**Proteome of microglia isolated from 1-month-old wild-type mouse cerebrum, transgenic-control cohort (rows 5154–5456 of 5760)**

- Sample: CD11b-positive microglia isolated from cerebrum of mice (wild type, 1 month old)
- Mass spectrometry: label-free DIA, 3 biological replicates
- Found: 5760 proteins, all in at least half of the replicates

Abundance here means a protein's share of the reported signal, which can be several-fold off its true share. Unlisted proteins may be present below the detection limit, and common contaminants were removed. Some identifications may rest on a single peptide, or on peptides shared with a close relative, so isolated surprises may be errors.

| Gene | Description | Abundance (ppm) | Detected in |
| --- | --- | --- | --- |
| Slc12a7 | Solute carrier family 12 member 7 | 3.8 | 3/3 |
| Angel2 | Protein angel homolog 2 | 3.8 | 3/3 |
| Psme3ip1 | PSME3-interacting protein | 3.8 | 3/3 |
| P2rx1 | P2X purinoceptor 1 | 3.8 | 3/3 |
| Acsbg1 | Long-chain-fatty-acid--CoA ligase ACSBG1 | 3.8 | 3/3 |
| Insrr | Insulin receptor-related protein | 3.8 | 2/3 |
| Acss2 | Acetyl-coenzyme A synthetase, cytoplasmic | 3.8 | 3/3 |
| Sipa1l2 | Signal-induced proliferation-associated 1-like protein 2 | 3.8 | 3/3 |
| Eed | Polycomb protein EED | 3.8 | 3/3 |
| Mrps16 | Small ribosomal subunit protein bS16m | 3.8 | 2/3 |
| Jup | Junction plakoglobin | 3.8 | 3/3 |
| Enpp2 | Autotaxin | 3.8 | 3/3 |
| Scn9a | Sodium channel protein type 9 subunit alpha | 3.8 | 3/3 |
| Camsap1 | Calmodulin-regulated spectrin-associated protein 1 | 3.8 | 3/3 |
| Sft2d2 | Vesicle transport protein SFT2B | 3.8 | 3/3 |
| Ylpm1 | YLP motif-containing protein 1 | 3.7 | 3/3 |
| Idnk | Probable gluconokinase | 3.7 | 2/3 |
| Sncg | Gamma-synuclein | 3.7 | 3/3 |
| Arhgef12 | Rho guanine nucleotide exchange factor 12 | 3.7 | 3/3 |
| Apoh | Beta-2-glycoprotein 1 | 3.7 | 3/3 |
| Chd2 | Chromodomain-helicase-DNA-binding protein 2 | 3.7 | 3/3 |
| C3 | Complement C3 | 3.7 | 2/3 |
| Hdhd3 | Haloacid dehalogenase-like hydrolase domain-containing protein 3 | 3.7 | 3/3 |
| Lancl2 | LanC-like protein 2 | 3.7 | 3/3 |
| Edc3 | Enhancer of mRNA-decapping protein 3 | 3.7 | 3/3 |
| Abhd17b | Alpha/beta hydrolase domain-containing protein 17B | 3.7 | 3/3 |
| Dusp12 | Dual specificity protein phosphatase 12 | 3.6 | 3/3 |
| Arfgap3 | ADP-ribosylation factor GTPase-activating protein 3 | 3.6 | 3/3 |
| Agpat4 | 1-acyl-sn-glycerol-3-phosphate acyltransferase delta | 3.6 | 3/3 |
| Parva | Alpha-parvin | 3.6 | 3/3 |
| Jmjd1c | Probable JmjC domain-containing histone demethylation protein 2C | 3.6 | 3/3 |
| Inf2 | Inverted formin-2 | 3.6 | 3/3 |
| Q5EBG8 | Uncharacterized protein C1orf50 homolog | 3.6 | 3/3 |
| Pofut2 | GDP-fucose protein O-fucosyltransferase 2 | 3.6 | 3/3 |
| Cend1 | Cell cycle exit and neuronal differentiation protein 1 | 3.6 | 3/3 |
| Zer1 | Protein zer-1 homolog | 3.6 | 3/3 |
| Dcaf11 | DDB1- and CUL4-associated factor 11 | 3.6 | 3/3 |
| Dph5 | Diphthine methyl ester synthase | 3.6 | 3/3 |
| Coq3 | Ubiquinone biosynthesis O-methyltransferase, mitochondrial | 3.6 | 3/3 |
| Nop10 | H/ACA ribonucleoprotein complex subunit 3 | 3.6 | 3/3 |
| Bsn | Protein bassoon | 3.6 | 3/3 |
| Tmf1 | TATA element modulatory factor | 3.5 | 3/3 |
| Grsf1 | G-rich sequence factor 1 | 3.5 | 3/3 |
| Dpp6 | A-type potassium channel modulatory protein DPP6 | 3.5 | 3/3 |
| Tbc1d8b | TBC1 domain family member 8B | 3.5 | 3/3 |
| Znf740 | Zinc finger protein 740 | 3.5 | 3/3 |
| Paf1 | RNA polymerase II-associated factor 1 homolog | 3.5 | 3/3 |
| Ifnar2 | Interferon alpha/beta receptor 2 | 3.5 | 3/3 |
| Pdp1 | [Pyruvate dehydrogenase [acetyl-transferring]]-phosphatase 1, mitochondrial | 3.5 | 3/3 |
| Ints4 | Integrator complex subunit 4 | 3.5 | 3/3 |
| Gatc | Glutamyl-tRNA(Gln) amidotransferase subunit C, mitochondrial | 3.5 | 2/3 |
| Dmxl1 | DmX-like protein 1 | 3.5 | 3/3 |
| Tgtp2/Tgtp1 | T-cell-specific guanine nucleotide triphosphate-binding protein 2 | 3.5 | 2/3 |
| Micu2 | Calcium uptake protein 2, mitochondrial | 3.5 | 3/3 |
| Rnf135 | E3 ubiquitin-protein ligase RNF135 | 3.5 | 3/3 |
| Cadm3 | Cell adhesion molecule 3 | 3.4 | 3/3 |
| Rft1 | Man(5)GlcNAc(2)-PP-dolichol translocation protein RFT1 | 3.4 | 3/3 |
| Ssrp1 | FACT complex subunit SSRP1 | 3.4 | 3/3 |
| Amz1 | Archaemetzincin-1 | 3.4 | 3/3 |
| Dph7 | Diphthine methyltransferase | 3.4 | 3/3 |
| Abcb5 | ATP-binding cassette sub-family B member 5 | 3.4 | 2/3 |
| Polr2m | DNA-directed RNA polymerase II subunit GRINL1A | 3.4 | 3/3 |
| Rnf123 | E3 ubiquitin-protein ligase RNF123 | 3.4 | 3/3 |
| Rrm1 | Ribonucleoside-diphosphate reductase large subunit | 3.4 | 3/3 |
| Ifih1 | Interferon-induced helicase C domain-containing protein 1 | 3.4 | 3/3 |
| Uqcc4 | Ubiquinol-cytochrome c reductase complex assembly factor 4 | 3.4 | 2/3 |
| Ngef | Ephexin-1 | 3.4 | 3/3 |
| Fhl1 | Four and a half LIM domains protein 1 | 3.4 | 3/3 |
| Ascc1 | Activating signal cointegrator 1 complex subunit 1 | 3.3 | 3/3 |
| Nde1 | Nuclear distribution protein nudE homolog 1 | 3.3 | 3/3 |
| Atp13a2 | Polyamine-transporting ATPase 13A2 | 3.3 | 3/3 |
| Rrm2b | Ribonucleoside-diphosphate reductase subunit M2 B | 3.3 | 3/3 |
| Etv6 | Transcription factor ETV6 | 3.3 | 3/3 |
| Ca4 | Carbonic anhydrase 4 | 3.3 | 3/3 |
| Cpne5 | Copine-5 | 3.3 | 3/3 |
| Fyco1 | FYVE and coiled-coil domain-containing protein 1 | 3.3 | 3/3 |
| Nrbf2 | Nuclear receptor-binding factor 2 | 3.3 | 3/3 |
| Pikfyve | 1-phosphatidylinositol 3-phosphate 5-kinase | 3.3 | 3/3 |
| Mcoln1 | Mucolipin-1 | 3.3 | 2/3 |
| Lrrc41 | Leucine-rich repeat-containing protein 41 | 3.3 | 3/3 |
| Nabp2 | SOSS complex subunit B1 | 3.3 | 3/3 |
| Prkg1 | cGMP-dependent protein kinase 1 | 3.3 | 3/3 |
| Rab3c | Ras-related protein Rab-3C | 3.3 | 3/3 |
| Map3k4 | Mitogen-activated protein kinase kinase kinase 4 | 3.3 | 3/3 |
| Tyw5 | tRNA wybutosine-synthesizing protein 5 | 3.3 | 2/3 |
| Chga | Chromogranin-A | 3.3 | 3/3 |
| Fchsd1 | F-BAR and double SH3 domains protein 1 | 3.3 | 3/3 |
| Ulk3 | Serine/threonine-protein kinase ULK3 | 3.3 | 3/3 |
| Card19 | Caspase recruitment domain-containing protein 19 | 3.3 | 2/3 |
| Slc25a23 | Mitochondrial adenyl nucleotide antiporter SLC25A23 | 3.3 | 3/3 |
| Sec14l1 | SEC14-like protein 1 | 3.3 | 3/3 |
| Gad2 | Glutamate decarboxylase 2 | 3.2 | 3/3 |
| Gldc | Glycine dehydrogenase (decarboxylating), mitochondrial | 3.2 | 3/3 |
| Tsen34 | tRNA-splicing endonuclease subunit Sen34 | 3.2 | 3/3 |
| Zbp1 | Z-DNA-binding protein 1 | 3.2 | 3/3 |
| Aga | N(4)-(beta-N-acetylglucosaminyl)-L-asparaginase | 3.2 | 2/3 |
| Vtn | Vitronectin | 3.2 | 2/3 |
| Ddx20 | Probable ATP-dependent RNA helicase DDX20 | 3.2 | 3/3 |
| Eepd1 | Endonuclease/exonuclease/phosphatase family domain-containing protein 1 | 3.2 | 3/3 |
| Cdk2ap1 | Cyclin-dependent kinase 2-associated protein 1 | 3.2 | 3/3 |
| Virma | Protein virilizer homolog | 3.2 | 3/3 |
| Elof1 | Transcription elongation factor 1 homolog | 3.2 | 3/3 |
| Mcm4 | DNA replication licensing factor MCM4 | 3.2 | 3/3 |
| Rrp1 | Ribosomal RNA processing protein 1 homolog A | 3.2 | 3/3 |
| Traf3 | TNF receptor-associated factor 3 | 3.2 | 3/3 |
| Plekha1 | Pleckstrin homology domain-containing family A member 1 | 3.2 | 3/3 |
| Arfrp1 | ADP-ribosylation factor-related protein 1 | 3.2 | 2/3 |
| Bag4 | BAG family molecular chaperone regulator 4 | 3.2 | 3/3 |
| Mfsd12 | Major facilitator superfamily domain-containing protein 12 | 3.2 | 2/3 |
| Taf10 | Transcription initiation factor TFIID subunit 10 | 3.2 | 3/3 |
| Dnmt3a | DNA (cytosine-5)-methyltransferase 3A | 3.2 | 3/3 |
| Fyn | Tyrosine-protein kinase Fyn | 3.2 | 3/3 |
| Srbd1 | S1 RNA-binding domain-containing protein 1 | 3.2 | 2/3 |
| Prmt3 | Protein arginine N-methyltransferase 3 | 3.2 | 3/3 |
| Mettl5 | rRNA N(6)-adenosine-methyltransferase METTL5 | 3.2 | 3/3 |
| Sirt3 | NAD-dependent protein deacetylase sirtuin-3 | 3.2 | 2/3 |
| Atg2b | Autophagy-related protein 2 homolog B | 3.2 | 3/3 |
| Pbxip1 | Pre-B-cell leukemia transcription factor-interacting protein 1 | 3.2 | 3/3 |
| Slfn5 | Schlafen family member 5 | 3.1 | 3/3 |
| Lrsam1 | E3 ubiquitin-protein ligase LRSAM1 | 3.1 | 3/3 |
| Tmem135 | Transmembrane protein 135 | 3.1 | 3/3 |
| Pex16 | Peroxisomal membrane protein PEX16 | 3.1 | 3/3 |
| Ptpn12 | Tyrosine-protein phosphatase non-receptor type 12 | 3.1 | 3/3 |
| Mphosph8 | M-phase phosphoprotein 8 | 3.1 | 3/3 |
| Tbc1d8 | TBC1 domain family member 8 | 3.1 | 3/3 |
| Fnbp4 | Formin-binding protein 4 | 3.1 | 3/3 |
| Cdc42bpa | Serine/threonine-protein kinase MRCK alpha | 3.1 | 3/3 |
| Cdkal1 | Threonylcarbamoyladenosine tRNA methylthiotransferase | 3.1 | 3/3 |
| Mrps18a | Large ribosomal subunit protein mL66 | 3.1 | 3/3 |
| Gabpb1 | GA-binding protein subunit beta-1 | 3.1 | 3/3 |
| Armcx3 | Armadillo repeat-containing X-linked protein 3 | 3.1 | 3/3 |
| Arhgef18 | Rho guanine nucleotide exchange factor 18 | 3.1 | 3/3 |
| Itpr1 | Inositol 1,4,5-trisphosphate-gated calcium channel ITPR1 | 3.1 | 3/3 |
| Ncam1 | Neural cell adhesion molecule 1 | 3.1 | 3/3 |
| Plxnb1 | Plexin-B1 | 3.1 | 3/3 |
| Cox15 | Heme A synthase COX15 | 3.1 | 3/3 |
| B3glct | Beta-1,3-glucosyltransferase | 3.1 | 3/3 |
| Nfasc | Neurofascin | 3.1 | 3/3 |
| Cenpv | Centromere protein V | 3.1 | 3/3 |
| Trip4 | Activating signal cointegrator 1 | 3.1 | 3/3 |
| Arl6ip4 | ADP-ribosylation factor-like protein 6-interacting protein 4 | 3.1 | 3/3 |
| Agap3 | Arf-GAP with GTPase, ANK repeat and PH domain-containing protein 3 | 3.1 | 2/3 |
| Wdr47 | WD repeat-containing protein 47 | 3 | 3/3 |
| Tmem41b | Transmembrane protein 41B | 3 | 3/3 |
| Dnajc9 | DnaJ homolog subfamily C member 9 | 3 | 2/3 |
| Plpp1 | Phospholipid phosphatase 1 | 3 | 3/3 |
| Atg2a | Autophagy-related protein 2 homolog A | 3 | 3/3 |
| Pom121 | Nuclear envelope pore membrane protein POM 121 | 3 | 3/3 |
| Cplx1 | Complexin-1 | 3 | 3/3 |
| Taf5 | Transcription initiation factor TFIID subunit 5 | 3 | 3/3 |
| Cldnd1 | Claudin domain-containing protein 1 | 3 | 3/3 |
| Ninj1 | Ninjurin-1 | 3 | 3/3 |
| Tmem201 | Transmembrane protein 201 | 3 | 2/3 |
| Atm | Serine-protein kinase ATM | 3 | 3/3 |
| Ipo8 | Importin-8 | 3 | 3/3 |
| Zfyve26 | Zinc finger FYVE domain-containing protein 26 | 3 | 3/3 |
| Man2a1 | Alpha-mannosidase 2 | 3 | 3/3 |
| Tcf25 | Ribosome quality control complex subunit TCF25 | 3 | 3/3 |
| Mnt | Max-binding protein MNT | 3 | 3/3 |
| Fry | Protein furry homolog | 2.9 | 3/3 |
| Dis3l | DIS3-like exonuclease 1 | 2.9 | 3/3 |
| Fndc3b | Fibronectin type III domain-containing protein 3B | 2.9 | 3/3 |
| Syn3 | Synapsin-3 | 2.9 | 2/3 |
| Gpcpd1 | Glycerophosphocholine phosphodiesterase GPCPD1 | 2.9 | 2/3 |
| Pnn | Pinin | 2.9 | 3/3 |
| Mrpl3 | Large ribosomal subunit protein uL3m | 2.9 | 3/3 |
| Ring1 | E3 ubiquitin-protein ligase RING1 | 2.9 | 3/3 |
| Cwc22 | Pre-mRNA-splicing factor CWC22 homolog | 2.9 | 3/3 |
| Mrps25 | Small ribosomal subunit protein mS25 | 2.9 | 3/3 |
| Rtf2 | Replication termination factor 2 | 2.9 | 3/3 |
| Tktl1 | Transketolase-like protein 1 | 2.9 | 2/3 |
| Castor1 | Cytosolic arginine sensor for mTORC1 subunit 1 | 2.9 | 3/3 |
| Camkk1 | Calcium/calmodulin-dependent protein kinase kinase 1 | 2.9 | 3/3 |
| Asb6 | Ankyrin repeat and SOCS box protein 6 | 2.9 | 3/3 |
| Sun1 | SUN domain-containing protein 1 | 2.9 | 3/3 |
| Fn3k | Fructosamine-3-kinase | 2.9 | 3/3 |
| Inpp4a | Inositol polyphosphate-4-phosphatase type I A | 2.9 | 3/3 |
| Ppp1r12b | Protein phosphatase 1 regulatory subunit 12B | 2.9 | 3/3 |
| Pole3 | DNA polymerase epsilon subunit 3 | 2.9 | 3/3 |
| Traf3ip3 | TRAF3-interacting JNK-activating modulator | 2.9 | 3/3 |
| Hps3 | BLOC-2 complex member HPS3 | 2.8 | 3/3 |
| Mrps35 | Small ribosomal subunit protein mS35 | 2.8 | 3/3 |
| Iigp1 | Interferon-inducible GTPase 1 | 2.8 | 3/3 |
| Gas7 | Growth arrest-specific protein 7 | 2.8 | 3/3 |
| Gtf3c2 | General transcription factor 3C polypeptide 2 | 2.8 | 3/3 |
| Cog4 | Conserved oligomeric Golgi complex subunit 4 | 2.8 | 3/3 |
| Tsc22d1 | TSC22 domain family protein 1 | 2.8 | 3/3 |
| Vcpkmt | Protein N-lysine methyltransferase METTL21D | 2.8 | 3/3 |
| Myo5a | Unconventional myosin-Va | 2.8 | 3/3 |
| Txndc15 | Thioredoxin domain-containing protein 15 | 2.8 | 3/3 |
| Snap47 | Synaptosomal-associated protein 47 | 2.8 | 3/3 |
| Lonp2 | Lon protease homolog 2, peroxisomal | 2.8 | 3/3 |
| Atg14 | Beclin 1-associated autophagy-related key regulator | 2.8 | 3/3 |
| Aar2 | Protein AAR2 homolog | 2.8 | 3/3 |
| Pogz | Pogo transposable element with ZNF domain | 2.8 | 3/3 |
| Fah | Fumarylacetoacetase | 2.8 | 3/3 |
| Mfsd8 | Major facilitator superfamily domain-containing protein 8 | 2.8 | 3/3 |
| Ints5 | Integrator complex subunit 5 | 2.8 | 3/3 |
| Ccn3 | CCN family member 3 | 2.7 | 3/3 |
| Yaf2 | YY1-associated factor 2 | 2.7 | 3/3 |
| Custos | Protein CUSTOS | 2.7 | 3/3 |
| Hltf | Helicase-like transcription factor | 2.7 | 3/3 |
| Itgax | Integrin alpha-X | 2.7 | 3/3 |
| Dcp2 | m7GpppN-mRNA hydrolase | 2.7 | 2/3 |
| Tssc4 | U5 small nuclear ribonucleoprotein TSSC4 | 2.7 | 3/3 |
| Rfc4 | Replication factor C subunit 4 | 2.7 | 3/3 |
| Tbp | TATA-box-binding protein | 2.7 | 3/3 |
| Eps8 | Epidermal growth factor receptor kinase substrate 8 | 2.7 | 3/3 |
| Cdc40 | Pre-mRNA-processing factor 17 | 2.7 | 2/3 |
| Abca3 | Phospholipid-transporting ATPase ABCA3 | 2.7 | 3/3 |
| Asf1a | Histone chaperone ASF1A | 2.7 | 2/3 |
| Krt8 | Keratin, type II cytoskeletal 8 | 2.7 | 3/3 |
| Idua | Alpha-L-iduronidase | 2.7 | 3/3 |
| Dstyk | Dual serine/threonine and tyrosine protein kinase | 2.7 | 3/3 |
| Als2 | Alsin | 2.7 | 3/3 |
| Dhx32 | Putative pre-mRNA-splicing factor ATP-dependent RNA helicase DHX32 | 2.7 | 3/3 |
| Prrt2 | Proline-rich transmembrane protein 2 | 2.7 | 3/3 |
| Fbf1 | Fas-binding factor 1 | 2.7 | 3/3 |
| Csrp2 | Cysteine and glycine-rich protein 2 | 2.7 | 3/3 |
| Sorl1 | Sortilin-related receptor | 2.7 | 3/3 |
| Hax1 | HCLS1-associated protein X-1 | 2.6 | 3/3 |
| Zfyve16 | Zinc finger FYVE domain-containing protein 16 | 2.6 | 3/3 |
| Tgfbr2 | TGF-beta receptor type-2 | 2.6 | 3/3 |
| Gigyf2 | GRB10-interacting GYF protein 2 | 2.6 | 3/3 |
| Gsdme | Gasdermin-E | 2.6 | 3/3 |
| Fam117b | Protein FAM117B | 2.6 | 3/3 |
| Yy1 | Transcriptional repressor protein YY1 | 2.6 | 3/3 |
| Lias | Lipoyl synthase, mitochondrial | 2.6 | 2/3 |
| Znf622 | Cytoplasmic 60S subunit biogenesis factor ZNF622 | 2.6 | 3/3 |
| Dnmt1 | DNA (cytosine-5)-methyltransferase 1 | 2.6 | 3/3 |
| Elovl5 | Very long chain fatty acid elongase 5 | 2.6 | 2/3 |
| Rab27b | Ras-related protein Rab-27B | 2.6 | 3/3 |
| Nedd1 | Protein NEDD1 | 2.6 | 2/3 |
| Focad | Focadhesin | 2.6 | 3/3 |
| Anapc7 | Anaphase-promoting complex subunit 7 | 2.5 | 3/3 |
| Ftl1 | Ferritin light chain 1 | 2.5 | 3/3 |
| Usp16 | Ubiquitin carboxyl-terminal hydrolase 16 | 2.5 | 3/3 |
| Wdr73 | Integrator complex assembly factor WDR73 | 2.5 | 3/3 |
| Dlg3 | Disks large homolog 3 | 2.5 | 3/3 |
| Slc35a1 | CMP-sialic acid transporter | 2.5 | 2/3 |
| Gad1 | Glutamate decarboxylase 1 | 2.5 | 3/3 |
| Taok2 | Serine/threonine-protein kinase TAO2 | 2.5 | 2/3 |
| Ubr7 | Putative E3 ubiquitin-protein ligase UBR7 | 2.5 | 3/3 |
| Dync1i1 | Cytoplasmic dynein 1 intermediate chain 1 | 2.5 | 2/3 |
| Pnpla6 | Patatin-like phospholipase domain-containing protein 6 | 2.5 | 3/3 |
| Depdc5 | GATOR1 complex protein DEPDC5 | 2.5 | 2/3 |
| Tmed3 | Transmembrane emp24 domain-containing protein 3 | 2.5 | 3/3 |
| Igsf8 | Immunoglobulin superfamily member 8 | 2.5 | 2/3 |
| Cops9 | COP9 signalosome complex subunit 9 | 2.5 | 2/3 |
| Tsc2 | Tuberin | 2.5 | 3/3 |
| Plcb1 | 1-phosphatidylinositol 4,5-bisphosphate phosphodiesterase beta-1 | 2.5 | 3/3 |
| Lyar | Cell growth-regulating nucleolar protein | 2.5 | 3/3 |
| Farp1 | FERM, ARHGEF and pleckstrin domain-containing protein 1 | 2.5 | 3/3 |
| Slc7a14 | Solute carrier family 7 member 14 | 2.5 | 2/3 |
| Bcap29 | B-cell receptor-associated protein 29 | 2.5 | 3/3 |
| Dmap1 | DNA methyltransferase 1-associated protein 1 | 2.4 | 3/3 |
| Khnyn | Protein KHNYN | 2.4 | 3/3 |
| Mrto4 | mRNA turnover protein 4 homolog | 2.4 | 3/3 |
| Ermn | Ermin | 2.4 | 3/3 |
| Arid3a | AT-rich interactive domain-containing protein 3A | 2.4 | 2/3 |
| Rnf34 | E3 ubiquitin-protein ligase RNF34 | 2.4 | 3/3 |
| Faim2 | Protein lifeguard 2 | 2.4 | 2/3 |
| Sco2 | Protein SCO2 homolog, mitochondrial | 2.4 | 2/3 |
| Slc35b4 | Nucleotide sugar transporter SLC35B4 | 2.4 | 3/3 |
| Myo9a | Unconventional myosin-IXa | 2.4 | 3/3 |
| Tbc1d14 | TBC1 domain family member 14 | 2.4 | 2/3 |
| Kiaa0513 | Uncharacterized protein KIAA0513 | 2.4 | 3/3 |
| Zfyve27 | Protrudin | 2.4 | 3/3 |
| Smim14 | Small integral membrane protein 14 | 2.4 | 3/3 |
| Smox | Spermine oxidase | 2.4 | 3/3 |
| Tmem35a | Novel acetylcholine receptor chaperone | 2.3 | 3/3 |
| Smim11 | Small integral membrane protein 11 | 2.3 | 3/3 |
| Ly6c1/Ly6c2 | Lymphocyte antigen 6C1 | 2.3 | 2/3 |
| Mrps2 | Small ribosomal subunit protein uS2m | 2.3 | 3/3 |
| Nek3 | Serine/threonine-protein kinase Nek3 | 2.3 | 3/3 |
| Camsap2 | Calmodulin-regulated spectrin-associated protein 2 | 2.3 | 3/3 |
| Med29 | Mediator of RNA polymerase II transcription subunit 29 | 2.3 | 3/3 |
| Adam22 | Disintegrin and metalloproteinase domain-containing protein 22 | 2.3 | 3/3 |
| Ggt7 | Glutathione hydrolase 7 | 2.3 | 3/3 |
| Mrpl49 | Large ribosomal subunit protein mL49 | 2.3 | 2/3 |
| Mapkap1 | Target of rapamycin complex 2 subunit MAPKAP1 | 2.3 | 3/3 |
| Fdx2 | Ferredoxin-2, mitochondrial | 2.3 | 2/3 |
| Ep300 | Histone acetyltransferase p300 | 2.3 | 3/3 |
| Yeats4 | YEATS domain-containing protein 4 | 2.3 | 3/3 |
| Secisbp2l | Selenocysteine insertion sequence-binding protein 2-like | 2.3 | 3/3 |
| Slc30a3 | Probable proton-coupled zinc antiporter SLC30A3 | 2.3 | 3/3 |
| Ttc7b | Tetratricopeptide repeat protein 7B | 2.3 | 2/3 |
| Maz | Myc-associated zinc finger protein | 2.3 | 3/3 |
| Tex10 | Testis-expressed protein 10 | 2.3 | 3/3 |
| Ctr9 | RNA polymerase-associated protein CTR9 homolog | 2.3 | 2/3 |
| Pitpnm1 | Membrane-associated phosphatidylinositol transfer protein 1 | 2.3 | 3/3 |
| Mrpl20 | Large ribosomal subunit protein bL20m | 2.3 | 2/3 |
| Camkv | CaM kinase-like vesicle-associated protein | 2.3 | 2/3 |
| Micall1 | MICAL-like protein 1 | 2.3 | 3/3 |
| Paip2 | Polyadenylate-binding protein-interacting protein 2 | 2.2 | 3/3 |
| Enpp1 | Ectonucleotide pyrophosphatase/phosphodiesterase family member 1 | 2.2 | 3/3 |
| Slamf6 | SLAM family member 6 | 2.2 | 3/3 |
| Bod1l | Biorientation of chromosomes in cell division protein 1-like 1 | 2.2 | 3/3 |
| Nhej1 | Non-homologous end-joining factor 1 | 2.2 | 3/3 |
| Slc38a10 | Solute carrier family 38 member 10 | 2.2 | 3/3 |
| Ldlrap1 | Low density lipoprotein receptor adapter protein 1 | 2.2 | 3/3 |
| Zfhx3 | Zinc finger homeobox protein 3 | 2.2 | 3/3 |
| Xrcc5 | X-ray repair cross-complementing protein 5 | 2.2 | 3/3 |